TGGT1_310420 – Uncharacterized protein, Toxoplasma gondii

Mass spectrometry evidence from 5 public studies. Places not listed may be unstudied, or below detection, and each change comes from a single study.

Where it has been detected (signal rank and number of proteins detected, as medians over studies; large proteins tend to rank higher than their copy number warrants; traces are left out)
cultured cells | rank 460 of 2600 (1 study)
tachyzoites | rank 1300 of 4800 (2 studies, 1000 to 1600)

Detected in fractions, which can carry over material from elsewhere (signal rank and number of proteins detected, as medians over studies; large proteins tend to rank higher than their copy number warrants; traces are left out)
tachyzoites, ectosomes | rank 49 of 230 (1 study)
tachyzoites, exosomes | rank 89 of 320 (1 study)

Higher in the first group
Toxoplasma gondii tachyzoites (RH dKU80 background) complemented with TgPRO, grown in human fibroblasts and isolated; 1% oxygen vs 21% oxygen, in parasites with wild-type TgPRO: 1.4x (n=3)